## LOC100792620 (Amino_oxidase domain-containing protein) in Glycine max [I1JCQ0]

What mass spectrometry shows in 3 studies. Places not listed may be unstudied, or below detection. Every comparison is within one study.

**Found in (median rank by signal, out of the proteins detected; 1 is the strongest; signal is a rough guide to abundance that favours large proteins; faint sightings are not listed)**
• alternative protein food | rank 2500 of 4300 (1 study)
• seed | rank 2300 of 3500 (1 study)

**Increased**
• flooding (2 days) vs non-flooded, in wild type [roots including hypocotyl of 4-day-old soybean seedlings, cultivar Enrei]: quantified only in WT flooded (n=3)
• flooding (2 days) vs non-flooded, in mutant line [roots including hypocotyl of 4-day-old soybean seedlings, flooding-tolerant mutant line]: quantified only in Mutant flooded (n=3)